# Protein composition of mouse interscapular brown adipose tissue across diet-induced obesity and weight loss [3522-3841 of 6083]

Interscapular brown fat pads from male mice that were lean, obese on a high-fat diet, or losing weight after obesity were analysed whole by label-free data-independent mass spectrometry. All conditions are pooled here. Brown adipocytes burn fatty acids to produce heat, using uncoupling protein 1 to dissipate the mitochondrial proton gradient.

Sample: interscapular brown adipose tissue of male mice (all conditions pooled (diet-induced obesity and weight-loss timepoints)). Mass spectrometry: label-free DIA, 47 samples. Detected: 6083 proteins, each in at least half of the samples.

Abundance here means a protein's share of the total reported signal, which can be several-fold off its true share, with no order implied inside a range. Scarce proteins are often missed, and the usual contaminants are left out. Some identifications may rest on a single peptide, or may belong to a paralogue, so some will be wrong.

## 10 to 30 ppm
- Abcf3 [Q8K268]
- Ace [P09470]
- Adi1 [Q99JT9]
- Ado [Q6PDY2]
- Ahsa2 [Q8N9S3]
- Amfr [Q9R049]
- Aplp2 [Q06335]
- Arglu1 [Q3UL36]
- Atg2b [Q80XK6]
- Atg4b [Q8BGE6]
- Atp4b [P50992]
- Atp5mc2/Atp5mc3/Atp5mc1 [P56383]
- Atp6v0c [P63082]
- Atp8a1 [P70704]
- B3gat3 [P58158]
- Baz1b [Q9Z277]
- Bles03 [Q8VD62]
- Bri3bp [Q8BXV2]
- C1s1 [Q8CG14]
- Casp8 [O89110]
- Ccdc25 [Q78PG9]
- Cd274 [Q9EP73]
- Cd99l2 [Q8BIF0]
- Chmp6 [P0C0A3]
- Cnpy4 [Q8BQ47]
- Coa6 [Q8BGD8]
- Commd10 [Q8JZY2]
- Commd9 [Q8K2Q0]
- Ctps1 [P70698]
- Cyp2e1 [Q05421]
- Cyth1 [Q9QX11]
- Ddc [O88533]
- Ddrgk1 [Q80WW9]
- Ddx3y [Q62095]
- Dhrs3 [O88876]
- Dnaja4 [Q9JMC3]
- Dnm3 [Q8BZ98]
- Dock1 [Q8BUR4]
- Efr3a [Q8BG67]
- Exoc8 [Q6PGF7]
- Exog [Q8C163]
- Fadd [Q61160]
- Fam98b [Q80VD1]
- Fhit [O89106]
- Fyco1 [Q8VDC1]
- Galc [P54818]
- Golt1b [Q9CR60]
- Gpx7 [Q99LJ6]
- Hdac2 [P70288]
- Hdgfl3 [Q9JMG7]
- Hikeshi [Q9DD02]
- Hs1bp3 [Q3TC93]
- Iglc2 [P01844]
- Iigp1 [Q9QZ85]
- Itsn1 [Q9Z0R4]
- Jph1 [Q9ET80]
- Kif1c [O35071]
- Klc4 [Q9DBS5]
- Kpna4 [O35343]
- L1cam [P11627]
- Las1l [A2BE28]
- Lifr [P42703]
- Lnpk [Q7TQ95]
- Lsp1 [P19973]
- Macf1 [Q9QXZ0]
- Map7d1 [A2AJI0]
- Mia2 [Q91ZV0]
- Mief1 [Q8BGV8]
- Mindy2 [Q6PDI6]
- Mocs1 [Q5RKZ7]
- Mpp7 [Q8BVD5]
- Myot [Q9JIF9]
- Ngly1 [Q9JI78]
- Nptn [P97300]
- Nubp1 [Q9R060]
- Nup42 [Q8CIC2]
- Nup58 [Q8R332]
- Odr4 [Q4PJX1]
- Osbpl8 [B9EJ86]
- P01636 Ig kappa chain V-V region MOPC 149
- P04940 Ig kappa chain V-VI region NQ2-17.4.1
- Pacsin3 [Q99JB8]
- Pbxip1 [Q3TVI8]
- Pde6d [O55057]
- Pfkfb2 [P70265]
- Pfn3 [Q9DAD6]
- Pgm3 [Q9CYR6]
- Pigu [Q8K358]
- Pik3c3 [Q6PF93]
- Pip4p2 [Q9CZX7]
- Ppfibp1 [Q8C8U0]
- Ppie [Q9QZH3]
- Ptprm [P28828]
- Pxmp4 [Q9JJW0]
- Qsox1 [Q8BND5]
- Rab32 [Q9CZE3]
- Rab35 [Q6PHN9]
- Rabl6 [Q5U3K5]
- Rbm25 [B2RY56]
- Rbms2 [Q8VC70]
- Reep3 [Q99KK1]
- Rhobtb3 [Q9CTN4]
- Rps6ka6 [Q7TPS0]
- S100a16 [Q9D708]
- Scaf4 [Q7TSH6]
- Sf3a3 [Q9D554]
- Sh2b1 [Q91ZM2]
- Sirt4 [Q8R216]
- Slc25a46 [Q9CQS4]
- Slc43a1 [Q8BSM7]
- Smad2 [Q62432]
- Smpd2 [O70572]
- Smpdl3b [P58242]
- Smyd1 [P97443]
- Snca [O55042]
- Son [Q9QX47]
- Sparc [P07214]
- Spcs3 [Q6ZWQ7]
- Srsf4 [Q8VE97]
- Srsf9 [Q9D0B0]
- Stradb [Q8K4T3]
- Syne2 [Q6ZWQ0]
- Syvn1 [Q9DBY1]
- Tbc1d17 [Q8BYH7]
- Tbc1d9 [Q3UYK3]
- Tek [Q02858]
- Tfb2m [Q3TL26]
- Tm2d3 [Q8BJ83]
- Tmem106b [Q80X71]
- Tmub1 [Q9JMG3]
- Trappc9 [Q3U0M1]
- Trip10 [Q8CJ53]
- Tspan9 [Q8BJU2]
- Txndc15 [Q6P6J9]
- U2af1 [Q9D883]
- Ubac1 [Q8VDI7]
- Ugt1a6 [Q64435]
- Usp4 [P35123]
- Vasp [P70460]
- Vipas39 [Q8BGQ1]
- Vrk1 [Q80X41]
- Vti1a [O89116]
- Wdr13 [Q91V09]
- Yap1 [P46938]
- Zbtb20 [Q8K0L9]
- Zc3h15 [Q3TIV5]
- Zc3hav1 [Q3UPF5]
- Zfpl1 [Q9DB43]
- Zfyve21 [Q8VCM3]
- Zw10 [O54692]

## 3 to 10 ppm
- Aasdhppt [Q9CQF6]
- Adprhl1 [Q8BGK2]
- Agfg2 [Q80WC7]
- Ago1 [Q8CJG1]
- Araf [P04627]
- Arf2 [Q8BSL7]
- Arhgap18 [Q8K0Q5]
- Arih1 [Q9Z1K5]
- Atg5 [Q99J83]
- Bad [Q61337]
- Bloc1s1 [O55102]
- C1qa [P98086]
- C1qtnf9 [Q4ZJN1]
- C9 [P06683]
- Cask [O70589]
- Cd74 [P04441]
- Cdc42ep1 [Q91W92]
- Cdh2 [P15116]
- Cdk16 [Q04735]
- Cdv3 [Q4VAA2]
- Ciao2a [Q9DCL2]
- Clca4a [Q6Q473]
- Clptm1l [Q8BXA5]
- Cmtm4 [Q8CJ61]
- Cnnm2 [Q3TWN3]
- Cog4 [Q8R1U1]
- Col5a2 [Q3U962]
- Commd4 [Q9CQ02]
- Commd6 [Q3V4B5]
- Commd8 [Q9CZG3]
- Cox18 [Q8VC74]
- Cox8b [P48772]
- Csk [P41241]
- Cux1 [P70403]
- Dab2 [P98078]
- Dbh [Q64237]
- Ddi2 [A2ADY9]
- Dhx29 [Q6PGC1]
- Dip2a [Q8BWT5]
- Dnajc4 [Q9D844]
- Dram2 [Q9CR48]
- Dus3l [Q91XI1]
- Ecm1 [Q61508]
- Ei24 [Q61070]
- Eif2ak2 [Q03963]
- Eipr1 [Q8K0G5]
- Elovl1 [Q9JLJ5]
- Elp1 [Q7TT37]
- Elp2 [Q91WG4]
- Epb42 [P49222]
- Epm2aip1 [Q8VEH5]
- Eppk1 [Q8R0W0]
- F10 [O88947]
- Fam234a [Q8C0Z1]
- Foxred1 [Q3TQB2]
- Gap43 [P06837]
- Gid8 [Q9D7M1]
- Gls [D3Z7P3]
- Grm1 [P97772]
- Hax1 [O35387]
- Hsd3b7 [Q9EQC1]
- Ifi205a [Q8CGE8]
- Igf2r [Q07113]
- Irf2bpl [Q8K3X4]
- Itih3 [Q61704]
- Ivns1abp [Q920Q8]
- Jak1 [P52332]
- Kiaa2013 [Q91X21]
- Lama3 [Q61789]
- Lemd2 [Q6DVA0]
- Lrch3 [Q8BVU0]
- Lrrfip2 [Q91WK0]
- Man2a2 [Q8BRK9]
- Map3k20 [Q9ESL4]
- Map6 [Q7TSJ2]
- Mark2 [Q05512]
- Mbnl2 [Q8C181]
- Mboat7 [Q8CHK3]
- Metap1d [Q9CPW9]
- Mndal [D0QMC3]
- Mtmr10 [Q7TPM9]
- Myef2 [Q8C854]
- Napepld [Q8BH82]
- Nbeal2 [Q6ZQA0]
- Nisch [Q80TM9]
- Nkiras2 [Q9CR56]
- Nmral1 [Q8K2T1]
- Nos3 [P70313]
- Nup107 [Q8BH74]
- Nup160 [Q9Z0W3]
- Nup37 [Q9CWU9]
- Nxf1 [Q99JX7]
- Pank4 [Q80YV4]
- Pdcd4 [Q61823]
- Pdcl [Q9DBX2]
- Pdcl3 [Q8BVF2]
- Pet117 [P0DJF2]
- Pex11b [Q9Z210]
- Pgam5 [Q8BX10]
- Pi16 [Q9ET66]
- Pih1d1 [Q9CQJ2]
- Pkn2 [Q8BWW9]
- Pkp4 [Q68FH0]
- Pla2g15 [Q8VEB4]
- Plod3 [Q9R0E1]
- Pnkp [Q9JLV6]
- Polr2b [Q8CFI7]
- Polr3b [P59470]
- Ppcdc [Q8BZB2]
- Ppp1r14a [Q91VC7]
- Ppp1r1a [Q9ERT9]
- Ppp1r21 [Q3TDD9]
- Ppp4r1 [Q8K2V1]
- Prkce [P16054]
- Psmg1 [Q9JK23]
- Ptcd1 [Q8C2E4]
- Ptpra [P18052]
- Ptprd [Q64487]
- Q9CWB7 Glutaredoxin-like protein C5orf63 homolog
- Q9CYI0 Protein Njmu-R1
- Qpctl [Q8BH73]
- Rabep2 [Q91WG2]
- Reep6 [Q9JM62]
- Rnf121 [Q8R1Z9]
- Rnf13 [O54965]
- Rnmt [Q9D0L8]
- Rps6kb1 [Q8BSK8]
- Rusf1 [Q91W34]
- Sart1 [Q9Z315]
- Sbspon [Q3UPR9]
- Sc5d [O88822]
- Sec22a [Q8BH47]
- Serpinf1 [P97298]
- Slc16a10 [Q3U9N9]
- Slc25a24 [Q8BMD8]
- Slc25a31 [Q3V132]
- Slc2a1 [P17809]
- Slc44a2 [Q8BY89]
- Slc7a6 [Q8BGK6]
- Smarcb1 [Q9Z0H3]
- Smarce1 [O54941]
- Snapin [Q9Z266]
- Snrpb2 [Q9CQI7]
- Snx10 [Q9CWT3]
- Spag7 [Q7TNE3]
- Spata1 [Q9D5R4]
- Stk11 [Q9WTK7]
- Stx5 [Q8K1E0]
- Syp [Q62277]
- Tbl1xr1 [Q8BHJ5]
- Tgfb1i1 [Q62219]
- Thbs1 [P35441]
- Thoc5 [Q8BKT7]
- Tmem45b [Q8VCZ2]
- Tmx4 [Q8C0L0]
- Tomm34 [Q9CYG7]
- Trim32 [Q8CH72]
- Trit1 [Q80UN9]
- Trmt5 [Q9D0C4]
- Ube2b [P63147]
- Ubfd1 [Q78JW9]
- Uckl1 [Q91YL3]
- Unc45b [Q8CGY6]
- Vps18 [Q8R307]
- Vps33a [Q9D2N9]
- Vps35l [Q8BWQ6]
- Wdr37 [Q8CBE3]
- Wdr82 [Q8BFQ4]
- Wnk1 [P83741]
- Znf207 [Q9JMD0]